## Mus musculus Usp38 – Ubiquitin carboxyl-terminal hydrolase 38

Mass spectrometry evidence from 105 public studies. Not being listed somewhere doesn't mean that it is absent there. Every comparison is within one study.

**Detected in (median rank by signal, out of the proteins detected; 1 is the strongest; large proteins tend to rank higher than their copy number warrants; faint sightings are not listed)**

• bone marrow monocytes; rank 580 of 4100 (1 study)
• intestinal organoids; rank 1100 of 4600 (1 study)
• kidney medullary cells; rank 1200 of 4200 (1 study)
• naive CD4+ T cells; rank 1200 of 3100 (1 study)
• primary myoblasts; rank 1500 of 4100 (1 study)
• gonadal white adipocytes; rank 2400 of 7600 (1 study)
• Th17 cells; rank 2300 of 6000 (1 study)
• lymph node T cells; rank 2600 of 7000 (1 study)
• activated CD4+ T cells; rank 2100 of 4600 (2 studies, 1800 to 2500)
• embryo; rank 2400 of 5700 (1 study)
• Th2 cells; rank 2900 of 7200 (2 studies, 2600 to 3100)
• IMG microglial cells; rank 3000 of 7800 (2 studies, 2000 to 4000)
• gastruloids; rank 2400 of 5000 (1 study)
• spermatogonia; rank 3000 of 7300 (1 study)
• MIN6 cells; rank 3200 of 8300 (1 study)
• head; rank 2700 of 5800 (1 study)
• striatum; rank 3100 of 7700 (2 studies, 890 to 5400)
• mini-oocytes; rank 2800 of 6000 (1 study)
• full-grown oocytes; rank 2400 of 4200 (1 study)
• lung tumor; rank 2500 of 4400 (1 study)
• neural stem cells; rank 3100 of 6500 (2 studies, 520 to 5600)
• round spermatids; rank 3200 of 7000 (1 study)
• MutuDC cells; rank 3100 of 6400 (1 study)
• blood progenitor cells; rank 3600 of 8300 (1 study)
• hippocampus; rank 3300 of 6500 (3 studies, 750 to 5700)
• spleen; rank 3800 of 8600 (2 studies, 2700 to 4900)
• activated B cells; rank 3700 of 7800 (2 studies, 2700 to 4600)
• CD4+ T cells; rank 3500 of 7100 (7 studies, 1500 to 4600)
• neural progenitor cells; rank 2900 of 4600 (2 studies, 1200 to 4600)
• embryonic stem cells; rank 3000 of 5000 (11 studies, middle half 3000 to 3700)
• B cells; rank 3700 of 7200 (2 studies, 2700 to 4600)
• ML-1 cells; rank 3700 of 7000 (1 study)
• activated splenocytes; rank 3200 of 5000 (1 study)
• heart; rank 3100 of 4600 (2 studies, 3000 to 3100)
• T cells; rank 3500 of 5700 (2 studies, 2300 to 4600)
• retinal progenitor cells; rank 3200 of 4700 (1 study)
• anterior presomitic mesoderm; rank 4200 of 7800 (1 study)
• NSC-34 cells; rank 3800 of 6300 (1 study)
• pancreas; rank 4300 of 7900 (1 study)
• Hoxb8 progenitor cells; rank 3300 of 4800 (1 study)
• microglia; rank 4100 of 7000 (1 study)
• posterior presomitic mesoderm; rank 4300 of 7800 (1 study)
• intestinal epithelial cells; rank 4200 of 7300 (1 study)
• C2C12 cells; rank 4200 of 7200 (1 study)
• somites; rank 4400 of 7800 (1 study)
• mast cells; rank 4200 of 6600 (1 study)
• colon epithelial cells; rank 4500 of 7700 (1 study)
• CD8+ T cells; rank 4300 of 6800 (10 studies, middle half 3100 to 4700)
• kidney tubules; rank 4200 of 6600 (1 study)
• cytotoxic T cells; rank 4300 of 6700 (4 studies, 3900 to 4700)
• lung; rank 4800 of 7900 (1 study)
• spermatocytes; rank 4500 of 7000 (1 study)
• embryonic fibroblasts; rank 4700 of 7300 (6 studies, 2000 to 5700)
• kidney; rank 4500 of 6800 (1 study)
• podocytes; rank 4800 of 7400 (1 study)
• retina; rank 4900 of 7300 (1 study)
• embryo head; rank 5100 of 7400 (1 study)
• liver; rank 5800 of 8600 (5 studies, 2600 to 7000)

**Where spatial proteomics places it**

• cytoplasm; liver

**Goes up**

• LPS + IL-4 stimulation vs naive — primary B cells from mouse lymph nodes, activated in culture — 3x (n=3)
• LPS and IL-4 (24 h) vs naive — CD19+ B cells sorted from lymph nodes of adult C57BL/6 mice — 1.7x (n=3)
• anti-CD40 + IL-4 (40 h) vs naive — B cells purified from lymph nodes of adult C57BL/6 mice — 2x (n=3)
• anti-IgM + anti-CD40 (40 h) vs naive — B cells purified from lymph nodes of adult C57BL/6 mice — 1.6x (n=3)
• anti-IgM + anti-CD40 + IL-4 (40 h) vs naive — B cells purified from lymph nodes of adult C57BL/6 mice — 1.9x (n=3)
• anti-IgM + IL-4 (40 h) vs naive — B cells purified from lymph nodes of adult C57BL/6 mice — 2x (n=3)
• epiblast-like cells (48 h differentiation) vs naive embryonic stem cells, both wild type — epiblast-like cells differentiated for 48 h from mouse J1 embryonic stem cells vs naive mouse J1 embryonic stem cells cultured in 2i/LIF — 1.5x (n=3)
• Ndufs4 knockout vs non-targeting control — allograft tumors of mouse melanoma cells grown in C57BL/6 mice — 1.4x (n=4)
• postnatal day 15 vs day 10 — oocytes isolated from mouse ovaries — 2.5x (n=6)

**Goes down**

• CYLD-deficient vs wild-type, day 3 of reprogramming — mouse embryonic fibroblasts and early iPSC colonies during reprogramming with Yamanaka factors — 1.9x (n=3)
• cycloheximide (12 h) vs untreated (12 h) — cultured early preimplantation embryos of mice — quantified only in Control 12 h (n=2)
• 200 nM halofuginone (5 h) vs untreated, in eIF2α S/S cells — mouse embryonic fibroblasts with wild-type eIF2α (S/S) — 1.4x (n=2)
• 96 h vs 0 h — mouse embryonic stem cell-derived gastruloids — 1.8x (n=3)
• 120 h vs 0 h — mouse embryonic stem cell-derived gastruloids — 2x (n=3)
• differentiated enterocyte-like state (Wnt inhibition with IWP-2) vs crypt-like state (Wnt stimulation with CHIR99021) — mini-gut organoids grown from mouse Lgr5+ intestinal stem cells in Matrigel — 3.9x (n=3)
• differentiated (Wnt inhibition, IWP-2) vs crypt-like (Wnt stimulation, CHIR99021) — mini-gut organoids grown in Matrigel from mouse Lgr5+ intestinal stem cells — 4.5x (n=3)
• IgE and IL-4 vs untreated — cultured primary mouse mast cells — 1.6x (n=4)

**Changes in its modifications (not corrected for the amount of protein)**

• S575 phosphorylation (Q8BW70): 72 h of epiblast-like cell induction vs untreated — mouse embryonic stem cells (E14TG2a) differentiated towards epiblast-like cells — quantified only in 0 min (n=4)